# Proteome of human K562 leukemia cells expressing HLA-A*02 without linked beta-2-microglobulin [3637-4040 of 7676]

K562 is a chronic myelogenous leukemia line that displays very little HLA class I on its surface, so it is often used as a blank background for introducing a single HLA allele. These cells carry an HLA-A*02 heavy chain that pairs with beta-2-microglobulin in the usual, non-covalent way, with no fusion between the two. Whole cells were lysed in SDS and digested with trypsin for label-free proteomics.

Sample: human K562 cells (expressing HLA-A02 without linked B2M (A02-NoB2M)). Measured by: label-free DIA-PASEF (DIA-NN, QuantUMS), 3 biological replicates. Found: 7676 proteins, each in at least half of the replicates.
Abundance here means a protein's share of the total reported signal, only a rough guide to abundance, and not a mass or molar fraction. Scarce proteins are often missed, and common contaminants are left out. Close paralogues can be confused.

rank	symbol	protein_name	abundance (ppm)	found_in
3637	CHLSN	Protein cholesin	39	3/3
3638	CWF19L1	CWF19-like protein 1	39	3/3
3639	IBA57	Iron-sulfur cluster assembly factor IBA57, mitochondrial	39	3/3
3640	CHMP1B	Charged multivesicular body protein 1b	39	3/3
3641	AAR2	Protein AAR2 homolog	39	3/3
3642	RPP25L	Ribonuclease P protein subunit p25-like protein	39	3/3
3643	COMTD1	Catechol O-methyltransferase domain-containing protein 1	38	3/3
3644	TSC22D2	TSC22 domain family protein 2	38	3/3
3645	YIPF3	Protein YIPF3	38	3/3
3646	IKBKB	Inhibitor of nuclear factor kappa-B kinase subunit beta	38	3/3
3647	CLCN3	H(+)/Cl(-) exchange transporter 3	38	3/3
3648	CDYL	Chromodomain Y-like protein	38	3/3
3649	ORC2	Origin recognition complex subunit 2	38	3/3
3650	PDK1	[Pyruvate dehydrogenase (acetyl-transferring)] kinase isozyme 1, mitochondrial	38	3/3
3651	SURF1	Surfeit locus protein 1	38	3/3
3652	FAM120A	Constitutive coactivator of PPAR-gamma-like protein 1	38	3/3
3653	NUDT16L1	Tudor-interacting repair regulator protein	38	3/3
3654	COG5	Conserved oligomeric Golgi complex subunit 5	38	3/3
3655	WAC	WW domain-containing adapter protein with coiled-coil	38	3/3
3656	PLBD2	Putative phospholipase B-like 2	38	3/3
3657	SLU7	Pre-mRNA-splicing factor SLU7	38	3/3
3658	CC2D1B	Coiled-coil and C2 domain-containing protein 1B	38	3/3
3659	KDM2A	Lysine-specific demethylase 2A	38	3/3
3660	MPHOSPH9	M-phase phosphoprotein 9	38	3/3
3661	DBT	Lipoamide acyltransferase component of branched-chain alpha-keto acid dehydrogenase complex, mitochondrial	38	3/3
3662	HS2ST1	Heparan sulfate 2-O-sulfotransferase 1	38	3/3
3663	PNISR	Arginine/serine-rich protein PNISR	38	3/3
3664	ASCC2	Activating signal cointegrator 1 complex subunit 2	38	3/3
3665	RPRD2	Regulation of nuclear pre-mRNA domain-containing protein 2	38	3/3
3666	MARK2	Serine/threonine-protein kinase MARK2	38	3/3
3667	GINS4	DNA replication complex GINS protein SLD5	38	3/3
3668	PTDSS2	Phosphatidylserine synthase 2	38	3/3
3669	FTSJ1	tRNA (cytidine(32)/guanosine(34)-2'-O)-methyltransferase	38	3/3
3670	TNFAIP8	Tumor necrosis factor alpha-induced protein 8	38	3/3
3671	RNF126	E3 ubiquitin-protein ligase RNF126	38	3/3
3672	KIAA1143	Uncharacterized protein KIAA1143	38	3/3
3673	STK3	Serine/threonine-protein kinase 3	38	3/3
3674	GOLIM4	Golgi integral membrane protein 4	38	3/3
3675	RNGTT	mRNA-capping enzyme	38	3/3
3676	RBM41	RNA-binding protein 41	38	3/3
3677	NENF	Neudesin	38	3/3
3678	GNG12	Guanine nucleotide-binding protein G(I)/G(S)/G(O) subunit gamma-12	38	3/3
3679	ARFIP1	Arfaptin-1	38	3/3
3680	PRMT7	Protein arginine N-methyltransferase 7	38	3/3
3681	IKBKG	NF-kappa-B essential modulator	38	3/3
3682	MED15	Mediator of RNA polymerase II transcription subunit 15	38	3/3
3683	QTRT2	Queuine tRNA-ribosyltransferase accessory subunit 2	38	3/3
3684	FXN	Frataxin, mitochondrial	38	3/3
3685	FBXO6	F-box only protein 6	38	3/3
3686	PTGFRN	Prostaglandin F2 receptor negative regulator	38	3/3
3687	ZNHIT2	Zinc finger HIT domain-containing protein 2	38	3/3
3688	TEX264	Testis-expressed protein 264	38	3/3
3689	SZRD1	SUZ RNA-binding domain-containing	38	3/3
3690	PCBD2	Pterin-4-alpha-carbinolamine dehydratase 2	38	3/3
3691	PIGBOS1	Protein PIGBOS1	38	3/3
3692	RAP1GAP	Rap1 GTPase-activating protein 1	38	3/3
3693	MAPK9	Mitogen-activated protein kinase 9	38	3/3
3694	GPHN	Gephyrin	38	3/3
3695	ERI3	ERI1 exoribonuclease 3	38	3/3
3696	PGPEP1	Pyroglutamyl-peptidase 1	38	3/3
3697	COMMD2	COMM domain-containing protein 2	38	3/3
3698	MAZ	Myc-associated zinc finger protein	38	3/3
3699	ARL6IP4	ADP-ribosylation factor-like protein 6-interacting protein 4	38	3/3
3700	ATAD1	Outer mitochondrial transmembrane helix translocase	38	3/3
3701	ASPSCR1	Tether containing UBX domain for GLUT4	38	3/3
3702	TRAPPC1	Trafficking protein particle complex subunit 1	38	3/3
3703	NUMB	Protein numb homolog	38	3/3
3704	DDX59	Probable ATP-dependent RNA helicase DDX59	37	3/3
3705	MIOS	GATOR2 complex protein MIOS	37	3/3
3706	MAP2K7	Dual specificity mitogen-activated protein kinase kinase 7	37	3/3
3707	SIRT5	NAD-dependent protein deacylase sirtuin-5, mitochondrial	37	3/3
3708	RETREG3	Reticulophagy regulator 3	37	3/3
3709	SCOC	Short coiled-coil protein	37	3/3
3710	NAGK	N-acetyl-D-glucosamine kinase	37	3/3
3711	ERCC3	General transcription and DNA repair factor IIH helicase/translocase subunit XPB	37	3/3
3712	DDX28	Probable ATP-dependent RNA helicase DDX28	37	3/3
3713	MT-ND1	NADH-ubiquinone oxidoreductase chain 1	37	3/3
3714	MTFP1	Mitochondrial fission process protein 1	37	3/3
3715	PPP4R3B	Serine/threonine-protein phosphatase 4 regulatory subunit 3B	37	3/3
3716	KLHDC4	Kelch domain-containing protein 4	37	3/3
3717	TMBIM6	Bax inhibitor 1	37	3/3
3718	WDR70	WD repeat-containing protein 70	37	3/3
3719	TMEM9	Proton-transporting V-type ATPase complex assembly regulator TMEM9	37	3/3
3720	GMPR2	GMP reductase 2	37	3/3
3721	MAP1S	Microtubule-associated protein 1S	37	3/3
3722	ATP5MJ	ATP synthase F(0) complex subunit j, mitochondrial	37	3/3
3723	ASPH	Aspartyl/asparaginyl beta-hydroxylase	37	3/3
3724	OXR1	Oxidation resistance protein 1	37	3/3
3725	PRORP	Mitochondrial ribonuclease P catalytic subunit	37	3/3
3726	DNAJC5	DnaJ homolog subfamily C member 5	37	3/3
3727	USP34	Ubiquitin carboxyl-terminal hydrolase 34	37	3/3
3728	PRKACB	cAMP-dependent protein kinase catalytic subunit beta	37	3/3
3729	ETHE1	Persulfide dioxygenase ETHE1, mitochondrial	37	3/3
3730	MICU2	Calcium uptake protein 2, mitochondrial	37	3/3
3731	VPS39	Vam6/Vps39-like protein	37	3/3
3732	GGPS1	Geranylgeranyl pyrophosphate synthase	37	3/3
3733	ATAD2	ATPase family AAA domain-containing protein 2	37	3/3
3734	RTN2	Reticulon-2	37	3/3
3735	CHAF1A	Chromatin assembly factor 1 subunit A	37	3/3
3736	NUDT16	U8 snoRNA-decapping enzyme	37	3/3
3737	STXBP5	Syntaxin-binding protein 5	37	3/3
3738	METTL3	N(6)-adenosine-methyltransferase catalytic subunit METTL3	37	3/3
3739	MTPAP	Poly(A) RNA polymerase, mitochondrial	37	3/3
3740	KIF13A	Kinesin-like protein KIF13A	37	3/3
3741	MTMR9	Myotubularin-related protein 9	37	3/3
3742	ARMC8	Armadillo repeat-containing protein 8	37	3/3
3743	VPS11	Vacuolar protein sorting-associated protein 11 homolog	37	3/3
3744	TFIP11	Tuftelin-interacting protein 11	37	3/3
3745	RAB9A	Ras-related protein Rab-9A	37	3/3
3746	USP8	Ubiquitin carboxyl-terminal hydrolase 8	37	3/3
3747	NADK2	NAD kinase 2, mitochondrial	37	3/3
3748	DPAGT1	UDP-N-acetylglucosamine--dolichyl-phosphate N-acetylglucosaminephosphotransferase	37	3/3
3749	CD33	Myeloid cell surface antigen CD33	37	3/3
3750	TRMT61A	tRNA (adenine(58)-N(1))-methyltransferase catalytic subunit TRMT61A	37	3/3
3751	RAB24	Ras-related protein Rab-24	37	3/3
3752	ALDH6A1	Methylmalonate-semialdehyde/malonate-semialdehyde dehydrogenase [acylating], mitochondrial	37	3/3
3753	GTF3C1	General transcription factor 3C polypeptide 1	37	3/3
3754	CDC40	Pre-mRNA-processing factor 17	37	3/3
3755	GSTCD	Glutathione S-transferase C-terminal domain-containing protein	36	3/3
3756	ANKHD1	Ankyrin repeat and KH domain-containing protein 1	36	3/3
3757	MRS2	Magnesium transporter MRS2 homolog, mitochondrial	36	3/3
3758	CREB1	Cyclic AMP-responsive element-binding protein 1	36	3/3
3759	HMBOX1	Homeobox-containing protein 1	36	3/3
3760	EARS2	Nondiscriminating glutamyl-tRNA synthetase EARS2, mitochondrial	36	3/3
3761	ANKZF1	tRNA endonuclease ANKZF1	36	3/3
3762	ISG15	Ubiquitin-like protein ISG15	36	3/3
3763	CDC26	Anaphase-promoting complex subunit CDC26	36	3/3
3764	RAP2C	Ras-related protein Rap-2c	36	3/3
3765	TERF2IP	Telomeric repeat-binding factor 2-interacting protein 1	36	3/3
3766	CD58	Lymphocyte function-associated antigen 3	36	3/3
3767	ARV1	Protein ARV1	36	3/3
3768	MAN2B1	Lysosomal alpha-mannosidase	36	3/3
3769	RAB13	Ras-related protein Rab-13	36	3/3
3770	ANAPC2	Anaphase-promoting complex subunit 2	36	3/3
3771	PMVK	Phosphomevalonate kinase	36	3/3
3772	WDR76	WD repeat-containing protein 76	36	3/3
3773	MSTO1	Protein misato homolog 1	36	3/3
3774	NSUN6	tRNA (cytosine(72)-C(5))-methyltransferase NSUN6	36	3/3
3775	JUND	Transcription factor JunD	36	3/3
3776	GAK	Cyclin-G-associated kinase	36	3/3
3777	RBP5	Retinol-binding protein 5	36	3/3
3778	DIDO1	Death-inducer obliterator 1	36	3/3
3779	SULT1A3/SULT1A4	Sulfotransferase 1A3	36	3/3
3780	SKP2	S-phase kinase-associated protein 2	36	3/3
3781	EXOC6	Exocyst complex component 6	36	3/3
3782	NEK7	Serine/threonine-protein kinase Nek7	36	3/3
3783	KDELR1	ER lumen protein-retaining receptor 1	36	3/3
3784	ZNF330	Zinc finger protein 330	36	3/3
3785	DHX37	Probable ATP-dependent RNA helicase DHX37	36	3/3
3786	INPPL1	Phosphatidylinositol 3,4,5-trisphosphate 5-phosphatase 2	36	3/3
3787	POLR1D	DNA-directed RNA polymerases I and III subunit RPAC2	36	3/3
3788	CKAP2	Cytoskeleton-associated protein 2	36	3/3
3789	CDCA2	Cell division cycle-associated protein 2	36	3/3
3790	NADSYN1	Glutamine-dependent NAD(+) synthetase	36	3/3
3791	TRAPPC11	Trafficking protein particle complex subunit 11	36	3/3
3792	TLK1	Serine/threonine-protein kinase tousled-like 1	36	3/3
3793	SLC25A42	Mitochondrial coenzyme A transporter SLC25A42	36	3/3
3794	ATPAF1	ATP synthase mitochondrial F1 complex assembly factor 1	36	3/3
3795	RAB29	Ras-related protein Rab-7L1	36	3/3
3796	GEMIN4	Gem-associated protein 4	36	3/3
3797	MOSPD2	Motile sperm domain-containing protein 2	36	3/3
3798	RSL24D1	Probable ribosome biogenesis protein RLP24	36	3/3
3799	XPO4	Exportin-4	36	3/3
3800	ARFGEF2	Brefeldin A-inhibited guanine nucleotide-exchange protein 2	36	3/3
3801	VPS13C	Intermembrane lipid transfer protein VPS13C	35	3/3
3802	CAPN7	Calpain-7	35	3/3
3803	TCAF2	TRPM8 channel-associated factor 2	35	3/3
3804	TRAPPC6A	Trafficking protein particle complex subunit 6A	35	3/3
3805	DDHD2	Triacylglycerol hydrolase DDHD2	35	3/3
3806	RABGGTA	Geranylgeranyl transferase type-2 subunit alpha	35	3/3
3807	BLOC1S3	Biogenesis of lysosome-related organelles complex 1 subunit 3	35	3/3
3808	CAMLG	Guided entry of tail-anchored proteins factor CAMLG	35	3/3
3809	CCDC127	Coiled-coil domain-containing protein 127	35	3/3
3810	EHMT2	Histone-lysine N-methyltransferase EHMT2	35	3/3
3811	POLE4	DNA polymerase epsilon subunit 4	35	3/3
3812	TARBP2	RISC-loading complex subunit TARBP2	35	3/3
3813	MRPS18C	Small ribosomal subunit protein bS18m	35	3/3
3814	BSDC1	BSD domain-containing protein 1	35	3/3
3815	TGOLN2	Trans-Golgi network integral membrane protein 2	35	3/3
3816	ARHGAP17	Rho GTPase-activating protein 17	35	3/3
3817	VEZF1	Vascular endothelial zinc finger 1	35	3/3
3818	WDR11	WD repeat-containing protein 11	35	3/3
3819	FXR2	RNA-binding protein FXR2	35	3/3
3820	SAMHD1	Deoxynucleoside triphosphate triphosphohydrolase SAMHD1	35	3/3
3821	RAB23	Ras-related protein Rab-23	35	3/3
3822	RAD18	E3 ubiquitin-protein ligase RAD18	35	3/3
3823	VPS52	Vacuolar protein sorting-associated protein 52 homolog	35	3/3
3824	PRPF39	Pre-mRNA-processing factor 39	35	3/3
3825	DPYSL2	Dihydropyrimidinase-related protein 2	35	3/3
3826	PTGR3	Prostaglandin reductase 3	35	3/3
3827	BRD7	Bromodomain-containing protein 7	35	3/3
3828	IFI35	Interferon-induced 35 kDa protein	35	3/3
3829	C1orf52	UPF0690 protein C1orf52	35	3/3
3830	EEFSEC	Selenocysteine-specific elongation factor	35	3/3
3831	CORO2A	Coronin-2A	35	3/3
3832	SUN1	SUN domain-containing protein 1	35	3/3
3833	YTHDC1	YTH domain-containing protein 1	35	3/3
3834	TONSL	Tonsoku-like protein	35	3/3
3835	NDUFB7	NADH dehydrogenase [ubiquinone] 1 beta subcomplex subunit 7	35	3/3
3836	BCAP29	B-cell receptor-associated protein 29	35	3/3
3837	SCRN3	Secernin-3	35	3/3
3838	RNF14	E3 ubiquitin-protein ligase RNF14	35	3/3
3839	YIF1B	Protein YIF1B	35	3/3
3840	ZNF143	Zinc finger protein 143	35	3/3
3841	WDR48	WD repeat-containing protein 48	35	3/3
3842	AMFR	E3 ubiquitin-protein ligase AMFR	35	3/3
3843	PPFIA1	Liprin-alpha-1	35	3/3
3844	SNTB2	Beta-2-syntrophin	35	3/3
3845	MLF2	Myeloid leukemia factor 2	35	3/3
3846	DCTN6	Dynactin subunit 6	35	3/3
3847	CCNT1	Cyclin-T1	35	3/3
3848	MADD	MAP kinase-activating death domain protein	35	3/3
3849	ODR4	Protein odr-4 homolog	35	3/3
3850	PMM2	Phosphomannomutase 2	35	3/3
3851	SRCAP	Helicase SRCAP	35	3/3
3852	NOL8	Nucleolar protein 8	35	3/3
3853	DCP1A	mRNA-decapping enzyme 1A	35	3/3
3854	OGFOD1	Prolyl 3-hydroxylase OGFOD1	35	3/3
3855	PKMYT1	Membrane-associated tyrosine- and threonine-specific cdc2-inhibitory kinase	35	3/3
3856	DNAJC1	DnaJ homolog subfamily C member 1	35	3/3
3857	ATG5	Autophagy protein 5	35	3/3
3858	GOLGA4	Golgin subfamily A member 4	35	3/3
3859	REL	Proto-oncogene c-Rel	35	3/3
3860	PIP4K2B	Phosphatidylinositol 5-phosphate 4-kinase type-2 beta	35	3/3
3861	SLC30A9	Proton-coupled zinc antiporter SLC30A9, mitochondrial	35	3/3
3862	KIF1B	Kinesin-like protein KIF1B	35	3/3
3863	MRPL52	Large ribosomal subunit protein mL52	35	3/3
3864	ALG6	Dolichyl pyrophosphate Man9GlcNAc2 alpha-1,3-glucosyltransferase	34	3/3
3865	LRSAM1	E3 ubiquitin-protein ligase LRSAM1	34	3/3
3866	TRIP12	E3 ubiquitin-protein ligase TRIP12	34	3/3
3867	RLIG1	RNA ligase 1	34	3/3
3868	EMC6	ER membrane protein complex subunit 6	34	3/3
3869	CASP8	Caspase-8	34	3/3
3870	MEA1	Male-enhanced antigen 1	34	3/3
3871	RPP40	Ribonuclease P protein subunit p40	34	3/3
3872	PI4KB	Phosphatidylinositol 4-kinase beta	34	3/3
3873	POLR3B	DNA-directed RNA polymerase III subunit RPC2	34	3/3
3874	NCK1	SH2/SH3 adapter protein NCK1	34	3/3
3875	GNA13	Guanine nucleotide-binding protein subunit alpha-13	34	3/3
3876	GCHFR	GTP cyclohydrolase 1 feedback regulatory protein	34	3/3
3877	RPF1	Ribosome production factor 1	34	3/3
3878	PON2	Serum paraoxonase/arylesterase 2	34	3/3
3879	EZH2	Histone-lysine N-methyltransferase EZH2	34	3/3
3880	HMGN2	Non-histone chromosomal protein HMG-17	34	3/3
3881	BLOC1S2	Biogenesis of lysosome-related organelles complex 1 subunit 2	34	3/3
3882	TRAPPC2L	Trafficking protein particle complex subunit 2-like protein	34	3/3
3883	DTNBP1	Dysbindin	34	3/3
3884	PLEKHA5	Pleckstrin homology domain-containing family A member 5	34	3/3
3885	BCKDHA	2-oxoisovalerate dehydrogenase subunit alpha, mitochondrial	34	3/3
3886	BDH2	Dehydrogenase/reductase SDR family member 6	34	3/3
3887	CDIPT	CDP-diacylglycerol--inositol 3-phosphatidyltransferase	34	3/3
3888	REXO4	RNA exonuclease 4	34	3/3
3889	ANKFY1	Rabankyrin-5	34	3/3
3890	RBM7	RNA-binding protein 7	34	3/3
3891	TRIM41	E3 ubiquitin-protein ligase TRIM41	34	3/3
3892	RNASEH2B	Ribonuclease H2 subunit B	34	3/3
3893	CDCA8	Borealin	34	3/3
3894	WRAP73	WD repeat-containing protein WRAP73	34	3/3
3895	EMC10	ER membrane protein complex subunit 10	34	3/3
3896	HOOK3	Protein Hook homolog 3	34	3/3
3897	CERT1	Ceramide transfer protein	34	3/3
3898	SUZ12	Polycomb protein SUZ12	34	3/3
3899	BAG4	BAG family molecular chaperone regulator 4	34	3/3
3900	UBE2J1	Ubiquitin-conjugating enzyme E2 J1	34	3/3
3901	SNX4	Sorting nexin-4	34	3/3
3902	CENPH	Centromere protein H	34	3/3
3903	ATP2A1	Sarcoplasmic/endoplasmic reticulum calcium ATPase 1	34	3/3
3904	PIP5K1C	Phosphatidylinositol 4-phosphate 5-kinase type-1 gamma	34	3/3
3905	DNAJC13	DnaJ homolog subfamily C member 13	34	3/3
3906	BIRC5	Baculoviral IAP repeat-containing protein 5	34	3/3
3907	CCS	Copper chaperone for superoxide dismutase	34	3/3
3908	BRCC3	Lys-63-specific deubiquitinase BRCC36	34	3/3
3909	LYRM4	LYR motif-containing protein 4	34	3/3
3910	ALDH1L2	Mitochondrial 10-formyltetrahydrofolate dehydrogenase	34	3/3
3911	NKAP	NF-kappa-B-activating protein	34	3/3
3912	PUM2	Pumilio homolog 2	34	3/3
3913	ANKRD50	Ankyrin repeat domain-containing protein 50	34	3/3
3914	TLCD4	TLC domain-containing protein 4	34	3/3
3915	NFIA	Nuclear factor 1 A-type	34	3/3
3916	ZNF768	Zinc finger protein 768	34	3/3
3917	TRIM27	Zinc finger protein RFP	34	3/3
3918	PHF3	PHD finger protein 3	34	3/3
3919	SCML2	Sex comb on midleg-like protein 2	34	3/3
3920	CHUK	Inhibitor of nuclear factor kappa-B kinase subunit alpha	34	3/3
3921	FCHO1	F-BAR domain only protein 1	34	3/3
3922	AKAP8	A-kinase anchor protein 8	34	3/3
3923	BLM	RecQ-like DNA helicase BLM	34	3/3
3924	PDE6D	Retinal rod rhodopsin-sensitive cGMP 3',5'-cyclic phosphodiesterase subunit delta	34	3/3
3925	DIP2B	Disco-interacting protein 2 homolog B	34	3/3
3926	ELOA	Elongin-A	34	3/3
3927	ECSIT	Evolutionarily conserved signaling intermediate in Toll pathway, mitochondrial	34	3/3
3928	RPS19BP1	Active regulator of SIRT1	34	3/3
3929	YLPM1	YLP motif-containing protein 1	34	3/3
3930	ELOVL5	Very long chain fatty acid elongase 5	33	3/3
3931	NCAPH2	Condensin-2 complex subunit H2	33	3/3
3932	TLE5	TLE family member 5	33	3/3
3933	RINT1	RAD50-interacting protein 1	33	3/3
3934	DMD	Dystrophin	33	3/3
3935	GPN3	GPN-loop GTPase 3	33	3/3
3936	OSBPL11	Oxysterol-binding protein-related protein 11	33	3/3
3937	ZFPL1	Zinc finger protein-like 1	33	3/3
3938	FGF2	Fibroblast growth factor 2	33	3/3
3939	ZC3H8	Zinc finger CCCH domain-containing protein 8	33	3/3
3940	GTF2H1	General transcription factor IIH subunit 1	33	3/3
3941	BRMS1	Breast cancer metastasis-suppressor 1	33	3/3
3942	MAEA	E3 ubiquitin-protein transferase MAEA	33	3/3
3943	ATP13A1	Endoplasmic reticulum transmembrane helix translocase	33	3/3
3944	RNF213	E3 ubiquitin-protein ligase RNF213	33	3/3
3945	UBE2B	Ubiquitin-conjugating enzyme E2 B	33	3/3
3946	ABT1	Activator of basal transcription 1	33	3/3
3947	TDRD7	Tudor domain-containing protein 7	33	3/3
3948	CTSS	Cathepsin S	33	3/3
3949	CUTC	Copper homeostasis protein cutC homolog	33	3/3
3950	ZNF346	Zinc finger protein 346	33	3/3
3951	ELMOD2	ELMO domain-containing protein 2	33	3/3
3952	FIBP	Acidic fibroblast growth factor intracellular-binding protein	33	3/3
3953	HTATIP2	Protein HTATIP2	33	3/3
3954	HIGD1A	HIG1 domain family member 1A, mitochondrial	33	3/3
3955	MRM3	rRNA methyltransferase 3, mitochondrial	33	3/3
3956	NOP9	Nucleolar protein 9	33	3/3
3957	VTI1B	Vesicle transport through interaction with t-SNAREs homolog 1B	33	3/3
3958	POLR2L	DNA-directed RNA polymerases I, II, and III subunit RPABC5	33	3/3
3959	IQGAP3	Ras GTPase-activating-like protein IQGAP3	33	3/3
3960	HS1BP3	HCLS1-binding protein 3	33	3/3
3961	CRCP	DNA-directed RNA polymerase III subunit RPC9	33	3/3
3962	PHKG2	Phosphorylase b kinase gamma catalytic chain, liver/testis isoform	33	3/3
3963	PCCB	Propionyl-CoA carboxylase beta chain, mitochondrial	33	3/3
3964	MAPK8	Mitogen-activated protein kinase 8	33	3/3
3965	BAG1	BAG family molecular chaperone regulator 1	33	3/3
3966	TTF2	Transcription termination factor 2	33	3/3
3967	POLB	DNA polymerase beta	33	3/3
3968	UBL7	Ubiquitin-like protein 7	33	3/3
3969	PLD1	Phospholipase D1	33	3/3
3970	HDDC3	Guanosine-3',5'-bis(diphosphate) 3'-pyrophosphohydrolase MESH1	33	3/3
3971	TMEM164	Transmembrane protein 164	33	3/3
3972	ELP4	Elongator complex protein 4	33	3/3
3973	SLC43A3	Equilibrative nucleobase transporter 1	33	3/3
3974	CD99	CD99 antigen	33	3/3
3975	TTC38	Tetratricopeptide repeat protein 38	33	3/3
3976	FYCO1	FYVE and coiled-coil domain-containing protein 1	33	3/3
3977	MRPL17	Large ribosomal subunit protein bL17m	33	3/3
3978	CCDC22	Coiled-coil domain-containing protein 22	33	3/3
3979	MFN2	Mitofusin-2	33	3/3
3980	TPM2	Tropomyosin beta chain	33	2/3
3981	CNN1	Calponin-1	33	3/3
3982	CENPF	Centromere protein F	33	3/3
3983	KIF13B	Kinesin-like protein KIF13B	33	3/3
3984	OPA3	Optic atrophy 3 protein	33	3/3
3985	CERS6	Ceramide synthase 6	33	3/3
3986	PCF11	Pre-mRNA cleavage complex 2 protein Pcf11	33	3/3
3987	SH3BP1	SH3 domain-binding protein 1	33	3/3
3988	EPM2AIP1	EPM2A-interacting protein 1	33	3/3
3989	FBXL20	F-box/LRR-repeat protein 20	33	3/3
3990	SPOUT1	28S rRNA (uridine-N(3))-methyltransferase	33	3/3
3991	MRPL33	Large ribosomal subunit protein bL33m	33	3/3
3992	HIP1R	Huntingtin-interacting protein 1-related protein	33	3/3
3993	APOBR	Apolipoprotein B receptor	33	3/3
3994	L3HYPDH	Trans-3-hydroxy-L-proline dehydratase	33	3/3
3995	MTCL2	Microtubule cross-linking factor 2	33	3/3
3996	GPR107	Protein GPR107	33	3/3
3997	FBXO30	F-box only protein 30	32	3/3
3998	ZFP91	E3 ubiquitin-protein ligase ZFP91	32	3/3
3999	GBA1	Lysosomal acid glucosylceramidase	32	3/3
4000	DNAJC12	DnaJ homolog subfamily C member 12	32	3/3
4001	NKIRAS2	NF-kappa-B inhibitor-interacting Ras-like protein 2	32	3/3
4002	USP28	Ubiquitin carboxyl-terminal hydrolase 28	32	3/3
4003	USP25	Ubiquitin carboxyl-terminal hydrolase 25	32	3/3
4004	BSCL2	Seipin	32	3/3
4005	ERLEC1	Endoplasmic reticulum lectin 1	32	3/3
4006	COG2	Conserved oligomeric Golgi complex subunit 2	32	3/3
4007	PPP2R5E	Serine/threonine-protein phosphatase 2A 56 kDa regulatory subunit epsilon isoform	32	3/3
4008	GPATCH11	G patch domain-containing protein 11	32	3/3
4009	EIF1AD	Probable RNA-binding protein EIF1AD	32	3/3
4010	GPD1L	Glycerol-3-phosphate dehydrogenase 1-like protein	32	3/3
4011	MAPKAPK5	MAP kinase-activated protein kinase 5	32	3/3
4012	PICK1	PRKCA-binding protein	32	3/3
4013	LRRC8C	Volume-regulated anion channel subunit LRRC8C	32	3/3
4014	DCAF1	DDB1- and CUL4-associated factor 1	32	3/3
4015	MICU1	Calcium uptake protein 1, mitochondrial	32	3/3
4016	HLCS	Biotin--protein ligase	32	3/3
4017	MCM10	Protein MCM10 homolog	32	3/3
4018	NOA1	Nitric oxide-associated protein 1	32	3/3
4019	RBMX2	RNA-binding motif protein, X-linked 2	32	3/3
4020	NTHL1	Endonuclease III-like protein 1	32	3/3
4021	TRIM24	Transcription intermediary factor 1-alpha	32	3/3
4022	MIPEP	Mitochondrial intermediate peptidase	32	3/3
4023	SP3	Transcription factor Sp3	32	3/3
4024	VPS4B	Vacuolar protein sorting-associated protein 4B	32	3/3
4025	HERC1	Probable E3 ubiquitin-protein ligase HERC1	32	3/3
4026	DOCK7	Dedicator of cytokinesis protein 7	32	3/3
4027	RNF40	E3 ubiquitin-protein ligase BRE1B	32	3/3
4028	TRAPPC13	Trafficking protein particle complex subunit 13	32	3/3
4029	NNMT	Nicotinamide N-methyltransferase	32	3/3
4030	AGPAT3	1-acyl-sn-glycerol-3-phosphate acyltransferase gamma	32	3/3
4031	ZNF385A	Zinc finger protein 385A	32	3/3
4032	TWF1	Twinfilin-1	32	3/3
4033	PDIA5	Protein disulfide-isomerase A5	32	3/3
4034	TROAP	Tastin	32	3/3
4035	RABGGTB	Geranylgeranyl transferase type-2 subunit beta	32	3/3
4036	APPL1	DCC-interacting protein 13-alpha	32	3/3
4037	TMEM65	Transmembrane protein 65	32	3/3
4038	TMEM160	Transmembrane protein 160	32	3/3
4039	TMEM259	Membralin	32	3/3
4040	CBX8	Chromobox protein homolog 8	32	3/3